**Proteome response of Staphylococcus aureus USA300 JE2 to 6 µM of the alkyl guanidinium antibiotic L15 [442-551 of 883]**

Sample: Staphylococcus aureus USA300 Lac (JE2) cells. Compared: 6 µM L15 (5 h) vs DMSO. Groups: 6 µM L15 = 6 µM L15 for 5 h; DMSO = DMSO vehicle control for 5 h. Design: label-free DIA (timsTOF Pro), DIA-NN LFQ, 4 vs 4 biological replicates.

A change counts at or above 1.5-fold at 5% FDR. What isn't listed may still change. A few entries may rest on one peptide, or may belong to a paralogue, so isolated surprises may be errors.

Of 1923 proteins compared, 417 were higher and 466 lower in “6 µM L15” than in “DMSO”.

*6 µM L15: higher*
{"gene name": "SAUSA300_1785", "description": "Putative ABC transporter protein EcsB", "fold change": "2.1×", "consistent replicates": "4/4", "q": "5e-06"}
{"gene name": "SAUSA300_2128", "description": "Putative drug transporter", "fold change": "2.1×", "consistent replicates": "4/4", "q": 0.0007}
{"gene name": "serA", "description": "D-3-phosphoglycerate dehydrogenase", "fold change": "2.1×", "consistent replicates": "4/4", "q": "2e-05"}
{"gene name": "isdE", "description": "High-affinity heme uptake system protein IsdE", "fold change": "2.1×", "consistent replicates": "4/4", "q": 0.003}
{"gene name": "SAUSA300_2086", "description": "Uncharacterized protein", "fold change": "2.1×", "consistent replicates": "4/4", "q": "7e-06"}
{"gene name": "SAUSA300_1736", "description": "Putative membrane protein insertion efficiency factor", "fold change": "2.1×", "consistent replicates": "4/4", "q": 0.001}
{"gene name": "SAUSA300_0930", "description": "Lipoate--protein ligase", "fold change": "2×", "consistent replicates": "4/4", "q": "7e-07"}
{"gene name": "SAUSA300_0553", "description": "DUF1806 family protein", "fold change": "2×", "consistent replicates": "4/4", "q": 0.002}
{"gene name": "SAUSA300_0383", "description": "DNA-binding protein", "fold change": "2×", "consistent replicates": "4/4", "q": "3e-06"}
{"gene name": "SAUSA300_2446", "description": "RelA/SpoT domain-containing protein", "fold change": "2×", "consistent replicates": "4/4", "q": "1e-05"}
{"gene name": "SAUSA300_1723", "description": "Staphylococcal protein", "fold change": "2×", "consistent replicates": "4/4", "q": 0.0002}
{"gene name": "SAUSA300_2617", "description": "Putative cobalt ABC transporter, ATP-binding protein", "fold change": "2×", "consistent replicates": "4/4", "q": 0.0006}
{"gene name": "SAUSA300_1851", "description": "Putative membrane protein", "fold change": "2×", "consistent replicates": "4/4", "q": 0.02}
{"gene name": "arcC2", "description": "Carbamate kinase 2", "fold change": "2×", "consistent replicates": "4/4", "q": 0.0001}
{"gene name": "tkt", "description": "Transketolase", "fold change": "2×", "consistent replicates": "4/4", "q": "6e-07"}
{"gene name": "pbp4", "description": "Penicillin-binding protein 4", "fold change": "2×", "consistent replicates": "4/4", "q": "2e-06"}
{"gene name": "SAUSA300_0291", "description": "Putative membrane protein", "fold change": "2×", "consistent replicates": "4/4", "q": 0.0006}
{"gene name": "SAUSA300_2102", "description": "Haloacid dehalogenase-like hydrolase", "fold change": "2×", "consistent replicates": "4/4", "q": "3e-06"}
{"gene name": "SAUSA300_2633", "description": "Putative hemin import ATP-binding protein HrtA", "fold change": "2×", "consistent replicates": "4/4", "q": 0.009}
{"gene name": "SAUSA300_1725", "description": "Transaldolase", "fold change": "2×", "consistent replicates": "4/4", "q": "2e-05"}
{"gene name": "SAUSA300_0393", "description": "DUF1304 domain-containing protein", "fold change": "2×", "consistent replicates": "4/4", "q": 0.02}
{"gene name": "SAUSA300_1667", "description": "Putative glycerophosphoryl diester phosphodiesterase", "fold change": "2×", "consistent replicates": "4/4", "q": "6e-05"}
{"gene name": "priA", "description": "Primosomal protein N'", "fold change": "2×", "consistent replicates": "4/4", "q": "4e-07"}
{"gene name": "SAUSA300_2428/SAUSA300_2429", "description": "Uncharacterized lipoprotein SAUSA300_2428/SAUSA300_2429", "fold change": "2×", "consistent replicates": "4/4", "q": 0.01}
{"gene name": "SAUSA300_0874", "description": "Cof-type HAD-IIB family hydrolase", "fold change": "2×", "consistent replicates": "4/4", "q": "1e-06"}
{"gene name": "ychF", "description": "Ribosome-binding ATPase YchF", "fold change": "2×", "consistent replicates": "4/4", "q": "4e-06"}
{"gene name": "mnhA1", "description": "Na(+)/H(+) antiporter subunit A1", "fold change": "2×", "consistent replicates": "4/4", "q": 0.0006}
{"gene name": "opuCc", "description": "Glycine betaine/carnitine/choline ABC transporter", "fold change": "1.9×", "consistent replicates": "4/4", "q": "9e-05"}
{"gene name": "aroE", "description": "Shikimate dehydrogenase (NADP(+))", "fold change": "1.9×", "consistent replicates": "4/4", "q": "3e-06"}
{"gene name": "copB", "description": "Probable copper-transporting P-type ATPase B", "fold change": "1.9×", "consistent replicates": "4/4", "q": "6e-05"}
{"gene name": "rex", "description": "Redox-sensing transcriptional repressor Rex", "fold change": "1.9×", "consistent replicates": "4/4", "q": "4e-06"}
{"gene name": "SAUSA300_0390", "description": "Phage protein", "fold change": "1.9×", "consistent replicates": "4/4", "q": 0.0005}
{"gene name": "SAUSA300_1012", "description": "UPF0358 protein SAUSA300_1012", "fold change": "1.9×", "consistent replicates": "4/4", "q": 0.0009}
{"gene name": "SAUSA300_0014", "description": "Cyclic-di-AMP phosphodiesterase", "fold change": "1.9×", "consistent replicates": "4/4", "q": "5e-07"}
{"gene name": "SAUSA300_0980", "description": "Putative membrane protein", "fold change": "1.9×", "consistent replicates": "4/4", "q": "2e-05"}
{"gene name": "vraB", "description": "Acetyl-CoA c-acetyltransferase", "fold change": "1.9×", "consistent replicates": "4/4", "q": "2e-05"}
{"gene name": "fruA", "description": "Mannitol-specific phosphotransferase enzyme IIA component", "fold change": "1.9×", "consistent replicates": "4/4", "q": "7e-06"}
{"gene name": "SAUSA300_2386", "description": "Beta-lactamase", "fold change": "1.9×", "consistent replicates": "4/4", "q": "3e-05"}
{"gene name": "SAUSA300_0696", "description": "6-carboxy-5,6,7,8-tetrahydropterin synthase", "fold change": "1.9×", "consistent replicates": "4/4", "q": "2e-06"}
{"gene name": "SAUSA300_1668", "description": "OsmC/Ohr family protein", "fold change": "1.9×", "consistent replicates": "4/4", "q": 0.0001}
{"gene name": "SAUSA300_1720", "description": "Mannosyl-glycoprotein endo-beta-N-acetylglucosamidase-like domain-containing protein", "fold change": "1.9×", "consistent replicates": "4/4", "q": "4e-07"}
{"gene name": "SAUSA300_2516", "description": "Oxidoreductase, short chain dehydrogenase/reductase family", "fold change": "1.9×", "consistent replicates": "4/4", "q": 0.0001}
{"gene name": "coaBC", "description": "Coenzyme A biosynthesis bifunctional protein CoaBC", "fold change": "1.9×", "consistent replicates": "4/4", "q": "2e-06"}
{"gene name": "cdr", "description": "Coenzyme A disulfide reductase", "fold change": "1.9×", "consistent replicates": "4/4", "q": "3e-07"}
{"gene name": "SAUSA300_1020", "description": "Glycerophosphoryl diester phosphodiesterase family protein", "fold change": "1.9×", "consistent replicates": "4/4", "q": "4e-06"}
{"gene name": "phoH", "description": "Phosphate starvation-induced protein, PhoH family", "fold change": "1.9×", "consistent replicates": "4/4", "q": "1e-05"}
{"gene name": "SAUSA300_1277", "description": "Permease", "fold change": "1.9×", "consistent replicates": "4/4", "q": "6e-06"}
{"gene name": "SAUSA300_2580", "description": "Isochorismatase family protein", "fold change": "1.9×", "consistent replicates": "4/4", "q": "8e-06"}
{"gene name": "SAUSA300_0871", "description": "Uncharacterized protein SAUSA300_0871", "fold change": "1.9×", "consistent replicates": "4/4", "q": "4e-07"}
{"gene name": "SAUSA300_0552", "description": "Bacillithiol biosynthesis deacetylase BshB2", "fold change": "1.9×", "consistent replicates": "4/4", "q": "3e-05"}
{"gene name": "SAUSA300_1369", "description": "Pyridine nucleotide-disulfide oxidoreductase", "fold change": "1.9×", "consistent replicates": "4/4", "q": "9e-07"}
{"gene name": "SAUSA300_1006", "description": "UPF0637 protein SAUSA300_1006", "fold change": "1.9×", "consistent replicates": "4/4", "q": "2e-06"}
{"gene name": "mroQ", "description": "Membrane-embedded CAAX protease MroQ", "fold change": "1.9×", "consistent replicates": "4/4", "q": 0.004}
{"gene name": "SAUSA300_1548", "description": "ComE operon protein 2", "fold change": "1.9×", "consistent replicates": "4/4", "q": "5e-06"}
{"gene name": "sraP", "description": "Serine-rich adhesin for platelets", "fold change": "1.9×", "consistent replicates": "4/4", "q": "5e-05"}

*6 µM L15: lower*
{"symbol": "SAUSA300_1974", "description": "Uncharacterized leukocidin-like protein 1", "fold change": "2.3×", "consistent replicates": "4/4", "q": 0.003}
{"symbol": "rpsL", "description": "Small ribosomal subunit protein uS12", "fold change": "2.3×", "consistent replicates": "4/4", "q": "9e-05"}
{"symbol": "SAUSA300_2637", "description": "Uncharacterized protein", "fold change": "2.3×", "consistent replicates": "4/4", "q": "9e-05"}
{"symbol": "metN2", "description": "Methionine import ATP-binding protein MetN 2", "fold change": "2.3×", "consistent replicates": "4/4", "q": 0.0003}
{"symbol": "SAUSA300_2101", "description": "SAP domain protein", "fold change": "2.3×", "consistent replicates": "4/4", "q": "2e-07"}
{"symbol": "ldh1", "description": "L-lactate dehydrogenase 1", "fold change": "2.3×", "consistent replicates": "4/4", "q": 0.0005}
{"symbol": "SAUSA300_2144", "description": "Alkaline shock response membrane anchor protein AmaP", "fold change": "2.3×", "consistent replicates": "4/4", "q": "7e-06"}
{"symbol": "fnbB", "description": "Fibronectin-binding protein B", "fold change": "2.3×", "consistent replicates": "4/4", "q": 0.0004}
{"symbol": "rpmI", "description": "Large ribosomal subunit protein bL35", "fold change": "2.2×", "consistent replicates": "4/4", "q": 0.0001}
{"symbol": "cidC", "description": "Pyruvate oxidase", "fold change": "2.2×", "consistent replicates": "4/4", "q": "2e-06"}
{"symbol": "SAUSA300_2276", "description": "Peptidase, M20/M25/M40 family", "fold change": "2.2×", "consistent replicates": "4/4", "q": "3e-05"}
{"symbol": "SAUSA300_2145", "description": "Glycine betaine transporter", "fold change": "2.2×", "consistent replicates": "4/4", "q": 0.0001}
{"symbol": "SAUSA300_2418", "description": "Carboxymuconolactone decarboxylase-like domain-containing protein", "fold change": "2.2×", "consistent replicates": "4/4", "q": 0.003}
{"symbol": "SAUSA300_0730", "description": "Uncharacterized membrane protein SAUSA300_0730", "fold change": "2.2×", "consistent replicates": "4/4", "q": "6e-06"}
{"symbol": "SAUSA300_1898", "description": "Rhamnogalacturonase A/B/Epimerase-like pectate lyase domain-containing protein", "fold change": "2.2×", "consistent replicates": "4/4", "q": "3e-06"}
{"symbol": "SAUSA300_0105", "description": "Peptidase, M20/M25/M40 family", "fold change": "2.2×", "consistent replicates": "4/4", "q": "4e-06"}
{"symbol": "SAUSA300_0108", "description": "Antigen, 67 kDa", "fold change": "2.2×", "consistent replicates": "4/4", "q": 0.0006}
{"symbol": "gpsB", "description": "Cell cycle protein GpsB", "fold change": "2.2×", "consistent replicates": "4/4", "q": 0.007}
{"symbol": "purN", "description": "Phosphoribosylglycinamide formyltransferase", "fold change": "2.2×", "consistent replicates": "4/4", "q": "4e-05"}
{"symbol": "SAUSA300_2539", "description": "Aminotransferase", "fold change": "2.2×", "consistent replicates": "4/4", "q": 0.0002}
{"symbol": "SAUSA300_2492", "description": "Acetyltransferase", "fold change": "2.2×", "consistent replicates": "4/4", "q": "4e-05"}
{"symbol": "fnbA", "description": "Fibronectin-binding protein A", "fold change": "2.2×", "consistent replicates": "4/4", "q": 0.0001}
{"symbol": "SAUSA300_1721", "description": "Staphylococcal protein", "fold change": "2.2×", "consistent replicates": "4/4", "q": "6e-05"}
{"symbol": "ptpB", "description": "Low molecular weight protein-tyrosine-phosphatase PtpB", "fold change": "2.2×", "consistent replicates": "4/4", "q": "6e-05"}
{"symbol": "SAUSA300_0097", "description": "DNA2/NAM7 helicase-like C-terminal domain-containing protein", "fold change": "2.2×", "consistent replicates": "4/4", "q": "4e-06"}
{"symbol": "SAUSA300_0700", "description": "Aminodeoxychorismate lyase", "fold change": "2.2×", "consistent replicates": "4/4", "q": "5e-06"}
{"symbol": "SAUSA300_0661", "description": "DUF1129 family protein", "fold change": "2.2×", "consistent replicates": "4/4", "q": 0.0008}
{"symbol": "SAUSA300_0723", "description": "GrpB family protein", "fold change": "2.2×", "consistent replicates": "4/4", "q": 0.002}
{"symbol": "SAUSA300_0711", "description": "Putative lipid kinase SAUSA300_0711", "fold change": "2.1×", "consistent replicates": "4/4", "q": 0.0002}
{"symbol": "SAUSA300_1174", "description": "DUF3388 domain-containing protein", "fold change": "2.1×", "consistent replicates": "4/4", "q": "8e-05"}
{"symbol": "sdaAB", "description": "L-serine deaminase", "fold change": "2.1×", "consistent replicates": "4/4", "q": 0.0002}
{"symbol": "SAUSA300_1203", "description": "DNA-binding protein", "fold change": "2.1×", "consistent replicates": "4/4", "q": 0.01}
{"symbol": "SAUSA300_2351", "description": "Zn-binding lipoprotein adcA-like protein", "fold change": "2.1×", "consistent replicates": "4/4", "q": "8e-05"}
{"symbol": "SAUSA300_1213", "description": "LSM domain protein", "fold change": "2.1×", "consistent replicates": "3/3", "q": 0.002}
{"symbol": "SAUSA300_1739", "description": "Excalibur calcium-binding domain-containing protein", "fold change": "2.1×", "consistent replicates": "2/2", "q": 0.02}
{"symbol": "SAUSA300_1329", "description": "Amino acid permease", "fold change": "2.1×", "consistent replicates": "4/4", "q": 0.02}
{"symbol": "ecfA2", "description": "Energy-coupling factor transporter ATP-binding protein EcfA2", "fold change": "2.1×", "consistent replicates": "4/4", "q": "6e-06"}
{"symbol": "asp23", "description": "Alkaline shock protein 23", "fold change": "2.1×", "consistent replicates": "4/4", "q": "4e-05"}
{"symbol": "fhuA", "description": "Ferrichrome transport ATP-binding protein fhuA", "fold change": "2.1×", "consistent replicates": "4/4", "q": "2e-05"}
{"symbol": "miaB", "description": "tRNA-2-methylthio-N(6)-dimethylallyladenosine synthase", "fold change": "2.1×", "consistent replicates": "4/4", "q": "1e-06"}
{"symbol": "rpiA", "description": "Ribose-5-phosphate isomerase A", "fold change": "2.1×", "consistent replicates": "4/4", "q": "5e-06"}
{"symbol": "saeR", "description": "Response regulator SaeR", "fold change": "2.1×", "consistent replicates": "4/4", "q": "5e-05"}
{"symbol": "SAUSA300_0299", "description": "TIGR01741 family protein", "fold change": "2.1×", "consistent replicates": "4/4", "q": "5e-05"}
{"symbol": "SAUSA300_0214", "description": "AP_endonuc_2 domain-containing protein", "fold change": "2.1×", "consistent replicates": "4/4", "q": "2e-06"}
{"symbol": "miaA", "description": "tRNA dimethylallyltransferase", "fold change": "2.1×", "consistent replicates": "4/4", "q": "4e-05"}
{"symbol": "rbsD", "description": "D-ribose pyranase", "fold change": "2.1×", "consistent replicates": "4/4", "q": "4e-05"}
{"symbol": "acsA", "description": "Putative long chain fatty acid-CoA ligase VraA", "fold change": "2.1×", "consistent replicates": "4/4", "q": "3e-06"}
{"symbol": "rot", "description": "HTH-type transcriptional regulator rot", "fold change": "2.1×", "consistent replicates": "4/4", "q": "1e-05"}
{"symbol": "rpmB", "description": "Large ribosomal subunit protein bL28", "fold change": "2.1×", "consistent replicates": "4/4", "q": 0.0009}
{"symbol": "SAUSA300_0704", "description": "ABC transporter, ATP-binding protein", "fold change": "2.1×", "consistent replicates": "4/4", "q": "3e-05"}
{"symbol": "tenA", "description": "Aminopyrimidine aminohydrolase", "fold change": "2.1×", "consistent replicates": "4/4", "q": 0.0007}
{"symbol": "SAUSA300_0538", "description": "Uncharacterized epimerase/dehydratase SAUSA300_0538", "fold change": "2×", "consistent replicates": "4/4", "q": "2e-05"}
{"symbol": "SAUSA300_1543", "description": "Heme chaperone HemW", "fold change": "2×", "consistent replicates": "4/4", "q": 0.0001}
{"symbol": "entB", "description": "Isochorismatase", "fold change": "2×", "consistent replicates": "4/4", "q": 0.001}
{"symbol": "SAUSA300_1204", "description": "DNA-binding protein", "fold change": "2×", "consistent replicates": "4/4", "q": 0.004}